LOC547645 – 40S ribosomal protein S4, Glycine max

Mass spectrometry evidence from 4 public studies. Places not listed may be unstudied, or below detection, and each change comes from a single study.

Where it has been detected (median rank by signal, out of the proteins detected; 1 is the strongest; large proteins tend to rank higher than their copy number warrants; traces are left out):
root  rank 1100 of 5500 (1 study)
radicle  rank 910 of 3100 (1 study)
seed  rank 1200 of 3500 (1 study)
alternative protein food  rank 1700 of 4300 (1 study)